== Hydroxylamine reductase (hcp) in Clostridioides difficile ==

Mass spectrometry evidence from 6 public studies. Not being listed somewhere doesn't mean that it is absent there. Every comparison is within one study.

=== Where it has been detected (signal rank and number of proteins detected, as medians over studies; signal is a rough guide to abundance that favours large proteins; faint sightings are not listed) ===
- cultured cells (Clostridioides difficile with Agathobacter rectalis) — #55 of 1700 (1 study)
- spores — #260 of 1100 (1 study)
- cultured cells — #300 of 1300 (2 studies)

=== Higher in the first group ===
- co-culture with Bifidobacterium longum (separated by transwell membrane, 10 h) vs monoculture [Clostridioides difficile ATCC 9689 cells grown in RCM medium in a transwell bottom chamber]: 2.6-fold (n=4)
- co-culture with Agathobacter rectalis vs mono-culture [Clostridioides difficile 630 grown anaerobically in mGAM medium]: 100-fold (n=4)

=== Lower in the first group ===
- spores vs vegetative cells [spores of Clostridioides difficile 630 vs vegetative cells of Clostridioides difficile 630 grown in culture]: 12-fold (n=3)